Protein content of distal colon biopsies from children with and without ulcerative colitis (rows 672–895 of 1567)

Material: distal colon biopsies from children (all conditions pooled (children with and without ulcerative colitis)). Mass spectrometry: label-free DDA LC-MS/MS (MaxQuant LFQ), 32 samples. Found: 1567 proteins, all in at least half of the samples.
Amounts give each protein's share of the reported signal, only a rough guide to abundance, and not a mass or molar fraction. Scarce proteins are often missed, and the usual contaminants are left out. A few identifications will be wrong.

| rank | symbol | protein | amount (%) | detected in |
| --- | --- | --- | --- | --- |
| 672 | CPT1A | Carnitine O-palmitoyltransferase 1, liver isoform | 0.015 | 32/32 |
| 673 | ACADM | Medium-chain specific acyl-CoA dehydrogenase, mitochondrial | 0.015 | 32/32 |
| 674 | AK3 | GTP:AMP phosphotransferase AK3, mitochondrial | 0.015 | 32/32 |
| 675 | SRP9 | Signal recognition particle 9 kDa protein | 0.015 | 30/32 |
| 676 | CAVIN1 | Caveolae-associated protein 1 | 0.015 | 31/32 |
| 677 | EIF3E | Eukaryotic translation initiation factor 3 subunit E | 0.015 | 32/32 |
| 678 | NDUFA4 | Cytochrome c oxidase subunit NDUFA4 | 0.015 | 31/32 |
| 679 | HMGCS2 | Hydroxymethylglutaryl-CoA synthase, mitochondrial | 0.015 | 16/32 |
| 680 | NOP56 | Nucleolar protein 56 | 0.015 | 32/32 |
| 681 | KHDRBS1 | KH domain-containing, RNA-binding, signal transduction-associated protein 1 | 0.015 | 32/32 |
| 682 | SEPTIN11 | Septin-11 | 0.015 | 32/32 |
| 683 | TMED10 | Transmembrane emp24 domain-containing protein 10 | 0.015 | 29/32 |
| 684 | RBM14 | RNA-binding protein 14 | 0.015 | 31/32 |
| 685 | MPST | 3-mercaptopyruvate sulfurtransferase | 0.015 | 31/32 |
| 686 | CFH | Complement factor H | 0.015 | 32/32 |
| 687 | VAPA | Vesicle-associated membrane protein-associated protein A | 0.015 | 32/32 |
| 688 | APRT | Adenine phosphoribosyltransferase | 0.014 | 32/32 |
| 689 | SEC23B | Protein transport protein Sec23B | 0.014 | 31/32 |
| 690 | GNG12 | Guanine nucleotide-binding protein G(I)/G(S)/G(O) subunit gamma-12 | 0.014 | 29/32 |
| 691 | APEH | Acylamino-acid-releasing enzyme | 0.014 | 32/32 |
| 692 | ATIC | Bifunctional purine biosynthesis protein ATIC | 0.014 | 31/32 |
| 693 | B4DLN1 | Mitochondrial dicarboxylate carrier | 0.014 | 31/32 |
| 694 | FBL | rRNA 2'-O-methyltransferase fibrillarin | 0.014 | 32/32 |
| 695 | DSC2 | Desmocollin-2 | 0.014 | 26/32 |
| 696 | SNX2 | Sorting nexin-2 | 0.014 | 28/32 |
| 697 | MANF | Mesencephalic astrocyte-derived neurotrophic factor | 0.014 | 29/32 |
| 698 | SNRPB/SNRPN | Small nuclear ribonucleoprotein-associated proteins B and B' | 0.014 | 29/32 |
| 699 | CHMP4B | Charged multivesicular body protein 4b | 0.014 | 31/32 |
| 700 | SRSF7 | Serine/arginine-rich splicing factor 7 | 0.014 | 30/32 |
| 701 | CDC37 | Hsp90 co-chaperone Cdc37 | 0.014 | 31/32 |
| 702 | MISP | Mitotic interactor and substrate of PLK1 | 0.014 | 32/32 |
| 703 | EIF4A3 | Eukaryotic initiation factor 4A-III | 0.014 | 32/32 |
| 704 | TFRC | Transferrin receptor protein 1 | 0.014 | 32/32 |
| 705 | RPL27 | Large ribosomal subunit protein eL27 | 0.014 | 31/32 |
| 706 | TSTD1 | Thiosulfate:glutathione sulfurtransferase | 0.014 | 32/32 |
| 707 | CD38 | ADP-ribosyl cyclase/cyclic ADP-ribose hydrolase 1 | 0.014 | 24/32 |
| 708 | CNN1 | Calponin-1 | 0.014 | 31/32 |
| 709 | RHOA | Transforming protein RhoA | 0.014 | 29/32 |
| 710 | ANXA3 | Annexin A3 | 0.014 | 28/32 |
| 711 | EIF4B | Eukaryotic translation initiation factor 4B | 0.014 | 32/32 |
| 712 | ADH1C | Alcohol dehydrogenase 1C | 0.014 | 24/32 |
| 713 | CYB5R3 | NADH-cytochrome b5 reductase 3 | 0.013 | 32/32 |
| 714 | LBR | Delta(14)-sterol reductase LBR | 0.013 | 31/32 |
| 715 | HNRNPUL2 | Heterogeneous nuclear ribonucleoprotein U-like protein 2 | 0.013 | 30/32 |
| 716 | ACO1 | Cytoplasmic aconitate hydratase | 0.013 | 32/32 |
| 717 | HNRNPAB | Heterogeneous nuclear ribonucleoprotein A/B | 0.013 | 31/32 |
| 718 | EIF3C/EIF3CL | Eukaryotic translation initiation factor 3 subunit C | 0.013 | 32/32 |
| 719 | FKBP4 | Peptidyl-prolyl cis-trans isomerase FKBP4 | 0.013 | 31/32 |
| 720 | UQCRQ | Cytochrome b-c1 complex subunit 8 | 0.013 | 31/32 |
| 721 | TM9SF3 | Transmembrane 9 superfamily member 3 | 0.013 | 30/32 |
| 722 | GMFG | Glia maturation factor gamma | 0.013 | 28/32 |
| 723 | HMGN1 | Non-histone chromosomal protein HMG-14 | 0.013 | 31/32 |
| 724 | UBE2N/UBE2NL | Ubiquitin-conjugating enzyme E2 N | 0.013 | 28/32 |
| 725 | SLC67A1 | Solute carrier family 67 member A1 | 0.013 | 19/32 |
| 726 | PRPF8 | Pre-mRNA-processing-splicing factor 8 | 0.013 | 32/32 |
| 727 | MAGT1 | Dolichyl-diphosphooligosaccharide--protein glycosyltransferase subunit MAGT1 | 0.013 | 30/32 |
| 728 | ACADS | Short-chain specific acyl-CoA dehydrogenase, mitochondrial | 0.013 | 32/32 |
| 729 | IQGAP2 | Ras GTPase-activating-like protein IQGAP2 | 0.013 | 32/32 |
| 730 | RANBP1 | Ran-specific GTPase-activating protein | 0.013 | 29/32 |
| 731 | AARS1 | Alanine--tRNA ligase, cytoplasmic | 0.013 | 31/32 |
| 732 | CALU | Calumenin | 0.013 | 29/32 |
| 733 | GSS | Glutathione synthetase | 0.013 | 32/32 |
| 734 | DNM2 | Dynamin-2 | 0.013 | 32/32 |
| 735 | TARS1 | Threonine--tRNA ligase 1, cytoplasmic | 0.013 | 27/32 |
| 736 | FUCA1 | Tissue alpha-L-fucosidase | 0.013 | 28/32 |
| 737 | CCAR2 | Cell cycle and apoptosis regulator protein 2 | 0.013 | 32/32 |
| 738 | HNRNPA0 | Heterogeneous nuclear ribonucleoprotein A0 | 0.013 | 32/32 |
| 739 | SRP14 | Signal recognition particle 14 kDa protein | 0.013 | 29/32 |
| 740 | HPX | Hemopexin | 0.013 | 30/32 |
| 741 | KTN1 | Kinectin | 0.013 | 32/32 |
| 742 | APMAP | Adipocyte plasma membrane-associated protein | 0.012 | 32/32 |
| 743 | COPB1 | Coatomer subunit beta | 0.012 | 31/32 |
| 744 | FERMT3 | Fermitin family homolog 3 | 0.012 | 31/32 |
| 745 | PRDX4 | Peroxiredoxin-4 | 0.012 | 23/32 |
| 746 | NSF | Vesicle-fusing ATPase | 0.012 | 32/32 |
| 747 | GBP1 | Guanylate-binding protein 1 | 0.012 | 28/32 |
| 748 | SSR1 | Translocon-associated protein subunit alpha | 0.012 | 24/32 |
| 749 | HMGN4 | High mobility group nucleosome-binding domain-containing protein 4 | 0.012 | 32/32 |
| 750 | SLC25A6 | ADP/ATP translocase 3 | 0.012 | 30/32 |
| 751 | ALDH6A1 | Methylmalonate-semialdehyde/malonate-semialdehyde dehydrogenase [acylating], mitochondrial | 0.012 | 32/32 |
| 752 | PTPRC | Receptor-type tyrosine-protein phosphatase C | 0.012 | 26/32 |
| 753 | TPM1 | Tropomyosin alpha-1 chain | 0.012 | 26/32 |
| 754 | CTSS | Cathepsin S | 0.012 | 29/32 |
| 755 | MAT2A | S-adenosylmethionine synthase isoform type-2 | 0.012 | 30/32 |
| 756 | TMX1 | Thioredoxin-related transmembrane protein 1 | 0.012 | 31/32 |
| 757 | ATP2A3 | Sarcoplasmic/endoplasmic reticulum calcium ATPase 3 | 0.012 | 31/32 |
| 758 | PSMB9 | Proteasome subunit beta type-9 | 0.012 | 28/32 |
| 759 | KIF5B | Kinesin-1 heavy chain | 0.012 | 31/32 |
| 760 | SUB1 | Activated RNA polymerase II transcriptional coactivator p15 | 0.012 | 31/32 |
| 761 | NUCB1 | Nucleobindin-1 | 0.012 | 30/32 |
| 762 | RAB8A | Ras-related protein Rab-8A | 0.012 | 32/32 |
| 763 | TARDBP | TAR DNA-binding protein 43 | 0.012 | 32/32 |
| 764 | C4A | Complement C4-A | 0.012 | 31/32 |
| 765 | ADRM1 | Proteasomal ubiquitin receptor ADRM1 | 0.012 | 26/32 |
| 766 | PTGES3 | Prostaglandin E synthase 3 | 0.012 | 30/32 |
| 767 | AP2M1 | AP-2 complex subunit mu | 0.012 | 30/32 |
| 768 | AZU1 | Azurocidin | 0.012 | 20/32 |
| 769 | BGN | Biglycan | 0.012 | 30/32 |
| 770 | PSMD2 | 26S proteasome non-ATPase regulatory subunit 2 | 0.012 | 31/32 |
| 771 | TMOD3 | Tropomodulin-3 | 0.012 | 32/32 |
| 772 | CLTB | Clathrin light chain B | 0.012 | 30/32 |
| 773 | PSMD1 | 26S proteasome non-ATPase regulatory subunit 1 | 0.012 | 32/32 |
| 774 | PTPN6 | Tyrosine-protein phosphatase non-receptor type 6 | 0.012 | 30/32 |
| 775 | RPS27L | Ribosomal protein eS27-like | 0.012 | 17/32 |
| 776 | PGLS | 6-phosphogluconolactonase | 0.011 | 30/32 |
| 777 | TBL2 | Transducin beta-like protein 2 | 0.011 | 30/32 |
| 778 | PGRMC1 | Membrane-associated progesterone receptor component 1 | 0.011 | 29/32 |
| 779 | PLIN3 | Perilipin-3 | 0.011 | 32/32 |
| 780 | ERLIN2 | Erlin-2 | 0.011 | 32/32 |
| 781 | AP2A1 | AP-2 complex subunit alpha-1 | 0.011 | 32/32 |
| 782 | SNRNP200 | U5 small nuclear ribonucleoprotein 200 kDa helicase | 0.011 | 31/32 |
| 783 | SET/SETSIP | Protein SET | 0.011 | 27/32 |
| 784 | SEC61G | Protein transport protein Sec61 subunit gamma | 0.011 | 23/32 |
| 785 | NDUFV2 | NADH dehydrogenase [ubiquinone] flavoprotein 2, mitochondrial | 0.011 | 23/32 |
| 786 | SRSF6 | Serine/arginine-rich splicing factor 6 | 0.011 | 31/32 |
| 787 | GLRX | Glutaredoxin-1 | 0.011 | 30/32 |
| 788 | CD151 | CD151 antigen | 0.011 | 32/32 |
| 789 | SULT1A1/SULT1A2 | Sulfotransferase 1A1 | 0.011 | 31/32 |
| 790 | PRKAR2A | cAMP-dependent protein kinase type II-alpha regulatory subunit | 0.011 | 31/32 |
| 791 | PSMB4 | Proteasome subunit beta type-4 | 0.011 | 29/32 |
| 792 | CNPY2 | Canopy FGF signaling regulator 2 | 0.011 | 31/32 |
| 793 | PSMC6 | 26S proteasome regulatory subunit 10B | 0.011 | 31/32 |
| 794 | S100A16 | Protein S100-A16 | 0.011 | 28/32 |
| 795 | DPP3 | Dipeptidyl peptidase 3 | 0.011 | 30/32 |
| 796 | AGR3 | Anterior gradient protein 3 | 0.011 | 30/32 |
| 797 | IST1 | IST1 homolog | 0.011 | 32/32 |
| 798 | NOLC1 | Nucleolar and coiled-body phosphoprotein 1 | 0.011 | 32/32 |
| 799 | CEACAM5 | Cell adhesion molecule CEACAM5 | 0.011 | 31/32 |
| 800 | CRIP1 | Cysteine-rich protein 1 | 0.011 | 30/32 |
| 801 | PSMB8 | Proteasome subunit beta type-8 | 0.011 | 31/32 |
| 802 | DDB1 | DNA damage-binding protein 1 | 0.011 | 31/32 |
| 803 | ABHD14B | Putative protein-lysine deacylase ABHD14B | 0.011 | 31/32 |
| 804 | AP1B1 | AP-1 complex subunit beta-1 | 0.011 | 27/32 |
| 805 | PDCD4 | Programmed cell death protein 4 | 0.011 | 31/32 |
| 806 | ERAP1 | Endoplasmic reticulum aminopeptidase 1 | 0.011 | 31/32 |
| 807 | RPL9 | Large ribosomal subunit protein uL6 | 0.011 | 28/32 |
| 808 | FARSA | Phenylalanine--tRNA ligase alpha subunit | 0.011 | 28/32 |
| 809 | SNU13 | NHP2-like protein 1 | 0.011 | 31/32 |
| 810 | AHCYL2 | Adenosylhomocysteinase 3 | 0.011 | 30/32 |
| 811 | GNA11 | Guanine nucleotide-binding protein subunit alpha-11 | 0.011 | 31/32 |
| 812 | TICAM2/TMED7 | TIR domain-containing adapter molecule 2 | 0.011 | 31/32 |
| 813 | UFL1 | E3 UFM1-protein ligase 1 | 0.011 | 32/32 |
| 814 | CMA1 | Chymase | 0.011 | 27/32 |
| 815 | MAPK3 | Mitogen-activated protein kinase 3 | 0.01 | 32/32 |
| 816 | TOMM70 | Mitochondrial import receptor subunit TOM70 | 0.01 | 32/32 |
| 817 | PSMC2 | 26S proteasome regulatory subunit 7 | 0.01 | 31/32 |
| 818 | SARNP | SAP domain-containing ribonucleoprotein | 0.01 | 30/32 |
| 819 | MAPK1 | Mitogen-activated protein kinase 1 | 0.01 | 32/32 |
| 820 | FARSB | Phenylalanine--tRNA ligase beta subunit | 0.01 | 29/32 |
| 821 | SLC26A3 | Chloride anion exchanger | 0.01 | 22/32 |
| 822 | CDH1 | Cadherin-1 | 0.01 | 31/32 |
| 823 | GRB2 | Growth factor receptor-bound protein 2 | 0.01 | 28/32 |
| 824 | LMAN2 | Vesicular integral-membrane protein VIP36 | 0.01 | 27/32 |
| 825 | PML | Protein PML | 0.01 | 30/32 |
| 826 | RAC1/RAC3 | Ras-related C3 botulinum toxin substrate 1 | 0.01 | 29/32 |
| 827 | NPC2 | NPC intracellular cholesterol transporter 2 | 0.01 | 27/32 |
| 828 | SF3B3 | Splicing factor 3B subunit 3 | 0.01 | 32/32 |
| 829 | IARS2 | Isoleucine--tRNA ligase, mitochondrial | 0.01 | 27/32 |
| 830 | DAP3 | Small ribosomal subunit protein mS29 | 0.01 | 21/32 |
| 831 | HSPH1 | Heat shock protein 105 kDa | 0.01 | 31/32 |
| 832 | TAP1 | Antigen peptide transporter 1 | 0.01 | 27/32 |
| 833 | EIF3I | Eukaryotic translation initiation factor 3 subunit I | 0.01 | 32/32 |
| 834 | MAOB | Amine oxidase [flavin-containing] B | 0.01 | 28/32 |
| 835 | ERGIC1 | Endoplasmic reticulum-Golgi intermediate compartment protein 1 | 0.01 | 28/32 |
| 836 | EIF3H | Eukaryotic translation initiation factor 3 subunit H | 0.01 | 32/32 |
| 837 | DDAH2 | Putative hydrolase DDAH2 | 0.01 | 32/32 |
| 838 | RAB5C | Ras-related protein Rab-5C | 0.01 | 32/32 |
| 839 | TRIM25 | E3 ubiquitin/ISG15 ligase TRIM25 | 0.0099 | 32/32 |
| 840 | APOBR | Apolipoprotein B receptor | 0.0099 | 30/32 |
| 841 | IGHG4 | Immunoglobulin heavy constant gamma 4 | 0.0099 | 25/32 |
| 842 | ALDH7A1 | Alpha-aminoadipic semialdehyde dehydrogenase | 0.0099 | 30/32 |
| 843 | BLVRB | Flavin reductase (NADPH) | 0.0098 | 29/32 |
| 844 | EML4 | Echinoderm microtubule-associated protein-like 4 | 0.0098 | 31/32 |
| 845 | PRPF19 | Pre-mRNA-processing factor 19 | 0.0098 | 32/32 |
| 846 | ADD1 | Alpha-adducin | 0.0098 | 26/32 |
| 847 | CNN2 | Calponin-2 | 0.0098 | 28/32 |
| 848 | CNBP | CCHC-type zinc finger nucleic acid binding protein | 0.0098 | 32/32 |
| 849 | FSCN1 | Fascin | 0.0098 | 31/32 |
| 850 | NASP | Nuclear autoantigenic sperm protein | 0.0098 | 31/32 |
| 851 | STX7 | Syntaxin-7 | 0.0098 | 32/32 |
| 852 | RPL36 | Large ribosomal subunit protein eL36 | 0.0098 | 25/32 |
| 853 | SERPINB6 | Serpin B6 | 0.0097 | 25/32 |
| 854 | THRAP3 | Thyroid hormone receptor-associated protein 3 | 0.0097 | 32/32 |
| 855 | SRRM2 | Serine/arginine repetitive matrix protein 2 | 0.0097 | 31/32 |
| 856 | KANK2 | KN motif and ankyrin repeat domain-containing protein 2 | 0.0097 | 25/32 |
| 857 | HMGCL | Hydroxymethylglutaryl-CoA lyase, mitochondrial | 0.0097 | 29/32 |
| 858 | CTSC | Dipeptidyl peptidase 1 | 0.0097 | 29/32 |
| 859 | GFUS | GDP-L-fucose synthase | 0.0096 | 30/32 |
| 860 | ME2 | NAD-dependent malic enzyme, mitochondrial | 0.0096 | 31/32 |
| 861 | NDUFA9 | NADH dehydrogenase [ubiquinone] 1 alpha subcomplex subunit 9, mitochondrial | 0.0096 | 29/32 |
| 862 | ATP5ME | ATP synthase F(0) complex subunit e, mitochondrial | 0.0096 | 27/32 |
| 863 | RUVBL2 | RuvB-like 2 | 0.0096 | 30/32 |
| 864 | PSMB6 | Proteasome subunit beta type-6 | 0.0096 | 32/32 |
| 865 | RARS1 | Arginine--tRNA ligase, cytoplasmic | 0.0096 | 31/32 |
| 866 | MMP9 | Matrix metalloproteinase-9 | 0.0096 | 21/32 |
| 867 | GLO1 | Lactoylglutathione lyase | 0.0095 | 30/32 |
| 868 | AFG3L2 | Mitochondrial inner membrane m-AAA protease component AFG3L2 | 0.0095 | 32/32 |
| 869 | ACTR1A/ACTR1B | Alpha-centractin | 0.0095 | 32/32 |
| 870 | SFXN1 | Sideroflexin-1 | 0.0095 | 29/32 |
| 871 | KARS1 | Lysine--tRNA ligase | 0.0095 | 30/32 |
| 872 | DAD1 | Dolichyl-diphosphooligosaccharide--protein glycosyltransferase subunit DAD1 | 0.0095 | 32/32 |
| 873 | CYFIP1 | Cytoplasmic FMR1-interacting protein 1 | 0.0095 | 30/32 |
| 874 | NHERF1 | Na(+)/H(+) exchange regulatory cofactor NHE-RF1 | 0.0094 | 31/32 |
| 875 | BOLA2 | BolA-like protein 2 | 0.0094 | 29/32 |
| 876 | NDUFB10 | NADH dehydrogenase [ubiquinone] 1 beta subcomplex subunit 10 | 0.0093 | 27/32 |
| 877 | MNDA | Myeloid cell nuclear differentiation antigen | 0.0093 | 24/32 |
| 878 | DDX1 | ATP-dependent RNA helicase DDX1 | 0.0093 | 31/32 |
| 879 | MOGS | Mannosyl-oligosaccharide glucosidase | 0.0093 | 30/32 |
| 880 | GLIPR2 | Golgi-associated plant pathogenesis-related protein 1 | 0.0093 | 30/32 |
| 881 | LAMB1 | Laminin subunit beta-1 | 0.0093 | 31/32 |
| 882 | EIF3D | Eukaryotic translation initiation factor 3 subunit D | 0.0093 | 26/32 |
| 883 | HSD17B10 | 3-hydroxyacyl-CoA dehydrogenase type-2 | 0.0092 | 29/32 |
| 884 | MARCKSL1 | MARCKS-related protein | 0.0092 | 29/32 |
| 885 | ITIH2 | Inter-alpha-trypsin inhibitor heavy chain H2 | 0.0092 | 31/32 |
| 886 | CGN | Cingulin | 0.0092 | 30/32 |
| 887 | USP5 | Ubiquitin carboxyl-terminal hydrolase 5 | 0.0092 | 32/32 |
| 888 | ATP6V1A | V-type proton ATPase catalytic subunit A | 0.0091 | 30/32 |
| 889 | SUPT16H | FACT complex subunit SPT16 | 0.0091 | 31/32 |
| 890 | DHX15 | ATP-dependent RNA helicase DHX15 | 0.0091 | 32/32 |
| 891 | POLR2A | DNA-directed RNA polymerase II subunit RPB1 | 0.0091 | 20/32 |
| 892 | HM13 | Signal peptide peptidase | 0.009 | 20/32 |
| 893 | RTRAF | RNA transcription, translation and transport factor protein | 0.009 | 29/32 |
| 894 | DUOX2 | Dual oxidase 2 | 0.009 | 22/32 |
| 895 | BDH1 | D-beta-hydroxybutyrate dehydrogenase, mitochondrial | 0.009 | 28/32 |